## NCU00520, Oxidoreductase in Neurospora crassa [Q7SCL7]

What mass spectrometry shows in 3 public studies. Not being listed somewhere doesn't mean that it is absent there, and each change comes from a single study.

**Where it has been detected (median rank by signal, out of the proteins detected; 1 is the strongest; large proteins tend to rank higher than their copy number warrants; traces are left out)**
conidia | #610 of 3600 (1 study)
mycelium | #730 of 3600 (1 study)
cultured cells | #740 of 3200 (2 studies, 720 to 760)